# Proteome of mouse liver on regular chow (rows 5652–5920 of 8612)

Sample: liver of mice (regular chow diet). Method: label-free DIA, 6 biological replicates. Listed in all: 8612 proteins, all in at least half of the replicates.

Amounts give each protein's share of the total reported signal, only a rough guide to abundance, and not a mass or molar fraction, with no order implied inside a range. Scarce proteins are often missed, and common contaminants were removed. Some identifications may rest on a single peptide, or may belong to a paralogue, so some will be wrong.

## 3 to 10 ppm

| symbol | protein id | protein name |
| --- | --- | --- |
| Abcc9 | P70170 | ATP-binding cassette sub-family C member 9 |
| Abhd17a | Q99JW1 | Alpha/beta hydrolase domain-containing protein 17A |
| Abitram | Q80ZQ9 | Protein Abitram |
| Adam17 | Q9Z0F8 | Disintegrin and metalloproteinase domain-containing protein 17 |
| Add2 | Q9QYB8 | Beta-adducin |
| Aga | Q64191 | N(4)-(beta-N-acetylglucosaminyl)-L-asparaginase |
| Airim | Q499E6 | AFG2-interacting ribosome maturation factor |
| Anapc1 | P53995 | Anaphase-promoting complex subunit 1 |
| Anapc13 | Q8R034 | Anaphase-promoting complex subunit 13 |
| Ap1s2 | Q9DB50 | AP-1 complex subunit sigma-2 |
| Ap5b1 | Q3TAP4 | AP-5 complex subunit beta-1 |
| Ap5m1 | Q8BJ63 | AP-5 complex subunit mu-1 |
| Ap5z1 | Q3U829 | AP-5 complex subunit zeta-1 |
| Apbb1ip | Q8R5A3 | Amyloid beta A4 precursor protein-binding family B member 1-interacting protein |
| Arhgap29 | Q8CGF1 | Rho GTPase-activating protein 29 |
| Arhgef26 | D3YYY8 | Rho guanine nucleotide exchange factor (GEF) 26 |
| Arsa | P50428 | Arylsulfatase A |
| Ash2l | Q91X20 | Set1/Ash2 histone methyltransferase complex subunit ASH2 |
| Atf7ip | Q7TT18 | Activating transcription factor 7-interacting protein 1 |
| Atp2c1 | Q80XR2 | Calcium-transporting ATPase type 2C member 1 |
| Atp8a1 | P70704 | Phospholipid-transporting ATPase IA |
| B4galt7 | Q8R087 | Beta-1,4-galactosyltransferase 7 |
| Bach1 | P97302 | Transcription regulator protein BACH1 |
| Bag4 | Q8CI61 | BAG family molecular chaperone regulator 4 |
| Bop1 | P97452 | Ribosome biogenesis protein BOP1 |
| Calcoco1 | Q8CGU1 | Calcium-binding and coiled-coil domain-containing protein 1 |
| Capn5 | O08688 | Calpain-5 |
| Cc2d1a | Q8K1A6 | Coiled-coil and C2 domain-containing protein 1A |
| Ccnh | Q61458 | Cyclin-H |
| Cd99l2 | Q8BIF0 | CD99 antigen-like protein 2 |
| Cln8 | Q9QUK3 | Protein CLN8 |
| Cnn1 | Q08091 | Calponin-1 |
| Cnot2 | Q8C5L3 | CCR4-NOT transcription complex subunit 2 |
| Coil | Q5SU73 | Coilin |
| Cyp2d11 | P24457 | Cytochrome P450 2D11 |
| Ddx10 | Q80Y44 | Probable ATP-dependent RNA helicase DDX10 |
| Ddx51 | Q6P9R1 | ATP-dependent RNA helicase DDX51 |
| Dennd1a | Q8K382 | DENN domain-containing protein 1A |
| Dgkz | Q80UP3 | Diacylglycerol kinase zeta |
| Dip2b | Q3UH60 | Disco-interacting protein 2 homolog B |
| Dnaja4 | Q9JMC3 | DnaJ homolog subfamily A member 4 |
| Dnajc16 | Q80TN4 | DnaJ homolog subfamily C member 16 |
| Dnajc8 | Q6NZB0 | DnaJ homolog subfamily C member 8 |
| Dock2 | Q8C3J5 | Dedicator of cytokinesis protein 2 |
| Dock5 | B2RY04 | Dedicator of cytokinesis protein 5 |
| Dph7 | Q9CYU6 | Diphthine methyltransferase |
| Ecd | Q9CS74 | Protein ecdysoneless homolog |
| Edem2 | Q8BJT9 | ER degradation-enhancing alpha-mannosidase-like protein 2 |
| Eef2k | O08796 | Eukaryotic elongation factor 2 kinase |
| Elof1 | P60003 | Transcription elongation factor 1 homolog |
| Eml1 | Q05BC3 | Echinoderm microtubule-associated protein-like 1 |
| Ergic2 | Q9CR89 | Endoplasmic reticulum-Golgi intermediate compartment protein 2 |
| Esrra | O08580 | Steroid hormone receptor ERR1 |
| Exosc3 | Q7TQK4 | Exosome complex component RRP40 |
| Fam219b | Q14DQ1 | Protein FAM219B |
| Fam25a | Q8CF02 | Protein FAM25A |
| Fastkd5 | Q7TMV3 | FAST kinase domain-containing protein 5, mitochondrial |
| Fgfr1op2 | Q9CRA9 | FGFR1 oncogene partner 2 homolog |
| Fnbp4 | Q6ZQ03 | Formin-binding protein 4 |
| Galnt4 | O08832 | Polypeptide N-acetylgalactosaminyltransferase 4 |
| Gdpgp1 | Q3TLS3 | GDP-D-glucose phosphorylase 1 |
| Glrx2 | Q923X4 | Glutaredoxin-2, mitochondrial |
| Gm55359 | A0A2I3BQS8 | Predicted gene, 55359 |
| Gna12 | P27600 | Guanine nucleotide-binding protein subunit alpha-12 |
| Gprc5c | Q8K3J9 | G-protein coupled receptor family C group 5 member C |
| Hs2st1 | Q8R3H7 | Heparan sulfate 2-O-sulfotransferase 1 |
| Iglc1 | A0A0G2JE99 | Immunoglobulin lambda constant 1 |
| Il18 | P70380 | Interleukin-18 |
| Il6ra | P22272 | Interleukin-6 receptor subunit alpha |
| Irak4 | Q8R4K2 | Interleukin-1 receptor-associated kinase 4 |
| Itga7 | Q61738 | Integrin alpha-7 |
| Jmjd8 | Q3TA59 | JmjC domain-containing protein 8 |
| Klhl25 | Q8R2P1 | Kelch-like protein 25 |
| Leo1 | Q5XJE5 | RNA polymerase-associated protein LEO1 |
| Lmbrd1 | Q8K0B2 | Lysosomal cobalamin transport escort protein LMBD1 |
| Ltf | P08071 | Lactotransferrin |
| Maged1 | Q9QYH6 | Melanoma-associated antigen D1 |
| Map2k5 | Q9WVS7 | Dual specificity mitogen-activated protein kinase kinase 5 |
| Mapk8 | Q91Y86 | Mitogen-activated protein kinase 8 |
| Mcm4 | P49717 | DNA replication licensing factor MCM4 |
| Mertk | Q60805 | Tyrosine-protein kinase Mer |
| Mfsd5 | Q921Y4 | Molybdate-anion transporter |
| Mgrn1 | Q9D074 | E3 ubiquitin-protein ligase MGRN1 |
| Mkln1 | O89050 | Muskelin |
| Mlh1 | Q9JK91 | DNA mismatch repair protein Mlh1 |
| Mphosph8 | Q3TYA6 | M-phase phosphoprotein 8 |
| Msh2 | P43247 | DNA mismatch repair protein Msh2 |
| Msto1 | Q2YDW2 | Protein misato homolog 1 |
| Mthfsd | Q3URQ7 | Methenyltetrahydrofolate synthase domain-containing protein |
| Mtmr14 | Q8VEL2 | Phosphatidylinositol-3,5-bisphosphate 3-phosphatase MTMR14 |
| Myo19 | Q5SV80 | Unconventional myosin-XIX |
| Naa20 | P61600 | N-alpha-acetyltransferase 20 |
| Nagpa | Q8BJ48 | N-acetylglucosamine-1-phosphodiester alpha-N-acetylglucosaminidase |
| Ncoa2 | Q61026 | Nuclear receptor coactivator 2 |
| Nes | Q6P5H2 | Nestin |
| Ninj1 | O70131 | Ninjurin-1 |
| Nosip | Q9D6T0 | Nitric oxide synthase-interacting protein |
| Npr1 | P18293 | Atrial natriuretic peptide receptor 1 |
| Nr1h4 | Q60641 | Bile acid receptor |
| Nsun6 | Q7TS68 | tRNA (cytosine(72)-C(5))-methyltransferase NSUN6 |
| Oit3 | Q8R4V5 | Oncoprotein-induced transcript 3 protein |
| Pank3 | Q8R2W9 | Pantothenate kinase 3 |
| Patl1 | Q3TC46 | Protein PAT1 homolog 1 |
| Paxx | Q8K0Y7 | Protein PAXX |
| Pcsk9 | Q80W65 | Proprotein convertase subtilisin/kexin type 9 |
| Phf6 | Q9D4J7 | PHD finger protein 6 |
| Phgdh | Q61753 | D-3-phosphoglycerate dehydrogenase |
| Pigw | Q8C398 | Glucosaminyl-phosphatidylinositol-acyltransferase PIGW |
| Pik3cb | Q8BTI9 | Phosphatidylinositol 4,5-bisphosphate 3-kinase catalytic subunit beta isoform |
| Pikfyve | Q9Z1T6 | 1-phosphatidylinositol 3-phosphate 5-kinase |
| Pip5k1c | O70161 | Phosphatidylinositol 4-phosphate 5-kinase type-1 gamma |
| Plek | Q9JHK5 | Pleckstrin |
| Plpp6 | Q9D4F2 | Polyisoprenoid diphosphate/phosphate phosphohydrolase PLPP6 |
| Plxnc1 | Q9QZC2 | Plexin-C1 |
| Pnp2 | Q9D8C9 | Purine nucleoside phosphorylase |
| Polr1a | O35134 | DNA-directed RNA polymerase I subunit RPA1 |
| Pom121 | Q8K3Z9 | Nuclear envelope pore membrane protein POM 121 |
| Ppara | P23204 | Peroxisome proliferator-activated receptor alpha |
| Pptc7 | Q6NVE9 | Protein phosphatase PTC7 homolog |
| Pros1 | Q08761 | Vitamin K-dependent protein S |
| Pstk | Q8BP74 | L-seryl-tRNA(Sec) kinase |
| Pstpip2 | Q99M15 | Proline-serine-threonine phosphatase-interacting protein 2 |
| Ptdss1 | Q99LH2 | Phosphatidylserine synthase 1 |
| Ptp4a1 | Q63739 | Protein tyrosine phosphatase type IVA 1 |
| Pvr | Q8K094 | Poliovirus receptor |
| Q8K2W9 | Q8K2W9 | Uncharacterized protein C14orf93 homolog |
| Q99KU6 | Q99KU6 | Bombesin receptor-activated protein C6orf89 homolog |
| Rbfox2 | Q8BP71 | RNA binding protein fox-1 homolog 2 |
| Rcsd1 | Q3UZA1 | CapZ-interacting protein |
| Rexo4 | Q6PAQ4 | RNA exonuclease 4 |
| Rfc4 | Q99J62 | Replication factor C subunit 4 |
| Rhob | P62746 | Rho-related GTP-binding protein RhoB |
| Rpusd4 | Q9CWX4 | Pseudouridylate synthase RPUSD4, mitochondrial |
| Rreb1 | Q3UH06 | Ras-responsive element-binding protein 1 |
| Samd4b | Q80XS6 | Protein Smaug homolog 2 |
| Sash1 | P59808 | SAM and SH3 domain-containing protein 1 |
| Sdc1 | P18828 | Syndecan-1 |
| Secisbp2l | Q6A098 | Selenocysteine insertion sequence-binding protein 2-like |
| Senp3 | Q9EP97 | Sentrin-specific protease 3 |
| Sergef | Q80YD6 | Secretion-regulating guanine nucleotide exchange factor |
| Sf3b4 | Q8QZY9 | Splicing factor 3B subunit 4 |
| Sgsh | Q9EQ08 | Heparan N-sulfatase |
| Shb | Q6PD21 | SH2 domain-containing adapter protein B |
| Slc38a7 | Q8BWH0 | Sodium-coupled neutral amino acid transporter 7 |
| Slc7a5 | Q9Z127 | Large neutral amino acids transporter small subunit 1 |
| Slfn5 | Q8CBA2 | Schlafen family member 5 |
| Smchd1 | Q6P5D8 | Structural maintenance of chromosomes flexible hinge domain-containing protein 1 |
| Smim14 | Q91VT8 | Small integral membrane protein 14 |
| Snx14 | Q8BHY8 | Sorting nexin-14 |
| Snx29 | Q9D3S3 | Sorting nexin-29 |
| Sowahc | Q8C0J6 | Ankyrin repeat domain-containing protein SOWAHC |
| Srpk2 | O54781 | SRSF protein kinase 2 |
| Stard3 | Q61542 | StAR-related lipid transfer protein 3 |
| Szt2 | A2A9C3 | KICSTOR complex protein SZT2 |
| Tanc1 | Q0VGY8 | Protein TANC1 |
| Taok1 | Q5F2E8 | Serine/threonine-protein kinase TAO1 |
| Tgfbrap1 | Q3UR70 | Transforming growth factor-beta receptor-associated protein 1 |
| Thada | A8C756 | tRNA (32-2'-O)-methyltransferase regulator THADA |
| Themis2 | Q91YX0 | Protein THEMIS2 |
| Timp3 | P39876 | Metalloproteinase inhibitor 3 |
| Tmem161a | Q8VCA6 | Transmembrane protein 161A |
| Tmem201 | A2A8U2 | Transmembrane protein 201 |
| Tmem41a | Q9D8U2 | Transmembrane protein 41A |
| Tmem87a | Q8BXN9 | Transmembrane protein 87A |
| Tmub2 | Q3V209 | Transmembrane and ubiquitin-like domain-containing protein 2 |
| Tor2a | Q8R1J9 | Torsin-2A |
| Tox4 | Q8BU11 | TOX high mobility group box family member 4 |
| Tra2b | P62996 | Transformer-2 protein homolog beta |
| Trim2 | Q9ESN6 | Tripartite motif-containing protein 2 |
| Trim34a | Q99PP6 | E3 ubiquitin-protein ligase TRIM34A |
| Trnau1ap | Q80VC6 | tRNA selenocysteine 1-associated protein 1 |
| Trpc4ap | Q9JLV2 | Short transient receptor potential channel 4-associated protein |
| Ttc32 | Q9DAC7 | Tetratricopeptide repeat protein 32 |
| Ttc7b | E9Q6P5 | Tetratricopeptide repeat protein 7B |
| Ube2g1 | P62254 | Ubiquitin-conjugating enzyme E2 G1 |
| Ubtd1 | Q91WB7 | Ubiquitin domain-containing protein 1 |
| Usf2 | Q64705 | Upstream stimulatory factor 2 |
| Usp38 | Q8BW70 | Ubiquitin carboxyl-terminal hydrolase 38 |
| Usp48 | Q3V0C5 | Ubiquitin carboxyl-terminal hydrolase 48 |
| Utp3 | Q9JI13 | Something about silencing protein 10 |
| Vcam1 | P29533 | Vascular cell adhesion protein 1 |
| Vps54 | Q5SPW0 | Vacuolar protein sorting-associated protein 54 |
| Wdr70 | Q3TWF6 | WD repeat-containing protein 70 |
| Wfs1 | P56695 | Wolframin |
| Xkr9 | Q5GH62 | XK-related protein 9 |
| Xpc | P51612 | DNA repair protein complementing XP-C cells homolog |
| Yif1a | Q91XB7 | Protein YIF1A |
| Zfp871 | G5E905 | Zinc finger protein 871 |
| Zftraf1 | P0DW87 | Zinc finger TRAF-type-containing protein 1 |
| Znf148 | Q61624 | Zinc finger protein 148 |

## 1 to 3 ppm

| gene name | accession | protein name |
| --- | --- | --- |
| Abr | Q5SSL4 | Active breakpoint cluster region-related protein |
| Adgre5 | Q9Z0M6 | Adhesion G protein-coupled receptor E5 |
| Agpat1 | O35083 | 1-acyl-sn-glycerol-3-phosphate acyltransferase alpha |
| Ap4e1 | Q80V94 | AP-4 complex subunit epsilon-1 |
| Arhgef16 | Q3U5C8 | Rho guanine nucleotide exchange factor 16 |
| Arhgef5 | E9Q7D5 | Rho guanine nucleotide exchange factor 5 |
| Atp11b | Q6DFW5 | Phospholipid-transporting ATPase IF |
| B3galt1 | O54904 | Beta-1,3-galactosyltransferase 1 |
| Bltp3b | A2RSJ4 | Bridge-like lipid transfer protein family member 3B |
| Ces1b | D3Z5G7 | Carboxylic ester hydrolase |
| Cfap418 | Q3UJP5 | Cilia- and flagella-associated protein 418 |
| Cfhr2 | A0A668KLU9 | Complement factor H-related 2 |
| Cgrrf1 | Q8BMJ7 | Cell growth regulator with RING finger domain protein 1 |
| Colec10 | Q8CF98 | Collectin-10 |
| Crppa | Q5RJG7 | D-ribitol-5-phosphate cytidylyltransferase |
| Cyp2j7 | A0A140T8U1 | Cytochrome P450, family 2, subfamily j, polypeptide 7 |
| Cyria | Q8BHZ0 | CYFIP-related Rac1 interactor A |
| Dcp1a | Q91YD3 | mRNA-decapping enzyme 1A |
| Dhx37 | Q6NZL1 | DEAH (Asp-Glu-Ala-His) box polypeptide 37 |
| Dido1 | Q8C9B9 | Death-inducer obliterator 1 |
| Dock9 | Q8BIK4 | Dedicator of cytokinesis protein 9 |
| Dolk | Q8R2Y3 | Dolichol kinase |
| Dus1l | Q8C2P3 | tRNA-dihydrouridine(16/17) synthase [NAD(P)(+)]-like |
| Epg5 | Q80TA9 | Ectopic P granules protein 5 homolog |
| Epx | P49290 | Eosinophil peroxidase |
| F8a1 | Q00558 | 40-kDa huntingtin-associated protein |
| Fhip1b | Q3U2I3 | FHF complex subunit HOOK-interacting protein 1B |
| Gemin4 | Q6P6L6 | Gem (Nuclear organelle) associated protein 4 |
| Gipc1 | Q9Z0G0 | PDZ domain-containing protein GIPC1 |
| Gpalpp1 | Q69ZC8 | GPALPP motifs-containing protein 1 |
| Islr | Q6GU68 | Immunoglobulin superfamily containing leucine-rich repeat protein |
| Kat8 | Q9D1P2 | Histone acetyltransferase KAT8 |
| Mast3 | Q3U214 | Microtubule-associated serine/threonine-protein kinase 3 |
| Mical1 | Q8VDP3 | [F-actin]-monooxygenase MICAL1 |
| Mpp7 | Q8BVD5 | MAGUK p55 subfamily member 7 |
| Mtmr6 | Q8VE11 | Phosphatidylinositol-3,5-bisphosphate 3-phosphatase MTMR6 |
| Myo10 | F8VQB6 | Unconventional myosin-X |
| Noc2l | Q9WV70 | Nucleolar complex protein 2 homolog |
| Nol9 | Q3TZX8 | Polynucleotide 5'-hydroxyl-kinase NOL9 |
| Nop14 | Q8R3N1 | Nucleolar protein 14 |
| Nsd3 | Q6P2L6 | Histone-lysine N-methyltransferase NSD3 |
| Pacs2 | Q3V3Q7 | Phosphofurin acidic cluster sorting protein 2 |
| Pafah1b3 | Q61205 | Platelet-activating factor acetylhydrolase IB subunit alpha1 |
| Pank2 | Q7M753 | Pantothenate kinase 2, mitochondrial |
| Pcif1 | P59114 | mRNA (2'-O-methyladenosine-N(6)-)-methyltransferase |
| Pla1a | Q8VI78 | Phospholipase A1 member A |
| Pou2f1 | P25425 | POU domain, class 2, transcription factor 1 |
| Pyhin1 | Q8BV49 | Pyrin and HIN domain-containing protein 1 |
| Q9CWU4 | Q9CWU4 | UPF0690 protein C1orf52 homolog |
| R3hcc1 | Q8BSI6 | R3H and coiled-coil domain-containing protein 1 |
| Rab23 | P35288 | Ras-related protein Rab-23 |
| Rapgef1 | A0A5F8MPI9 | Rap guanine nucleotide exchange factor (GEF) 1 |
| Ric1 | Q69ZJ7 | Guanine nucleotide exchange factor subunit RIC1 |
| Sdc4 | O35988 | Syndecan-4 |
| Sema4a | Q62178 | Semaphorin-4A |
| Serpinb8 | O08800 | Serpin B8 |
| Sh3tc1 | G3X9F6 | SH3 domain and tetratricopeptide repeats 1 |
| Slc25a32 | Q8BMG8 | Solute carrier family 25 member 32 |
| Slc25a33 | Q3TZX3 | Solute carrier family 25 member 33 |
| Slc2a1 | P17809 | Solute carrier family 2, facilitated glucose transporter member 1 |
| Slc9a1 | Q61165 | Sodium/hydrogen exchanger 1 |
| Spout1 | Q3UHX9 | 28S rRNA (uridine-N(3))-methyltransferase |
| Surf6 | P70279 | Surfeit locus protein 6 |
| Tango6 | Q8C3S2 | Transport and Golgi organization protein 6 homolog |
| Timm10 | P62073 | Mitochondrial import inner membrane translocase subunit Tim10 |
| Timm10b | Q9WV96 | Mitochondrial import inner membrane translocase subunit Tim10 B |
| Tmem65 | Q4VAE3 | Transmembrane protein 65 |
| Tnip1 | Q9WUU8 | TNFAIP3-interacting protein 1 |
| Tp53bp1 | P70399 | TP53-binding protein 1 |
| Trappc1 | Q5NCF2 | Trafficking protein particle complex subunit 1 |
| Trappc10 | Q3TLI0 | Trafficking protein particle complex subunit 10 |
| Trim26 | Q99PN3 | Tripartite motif-containing protein 26 |
| Trim47 | Q8C0E3 | E3 ubiquitin-protein ligase TRIM47 |
| Trmt61a | Q80XC2 | tRNA (adenine(58)-N(1))-methyltransferase catalytic subunit TRMT61A |
| Urb1 | Q571H0 | Nucleolar pre-ribosomal-associated protein 1 |
| Wbp4 | Q61048 | WW domain-binding protein 4 |
| Yeats4 | Q9CR11 | YEATS domain-containing protein 4 |
| Zhx1 | P70121 | Zinc fingers and homeoboxes protein 1 |
| Znf281 | Q99LI5 | Zinc finger protein 281 |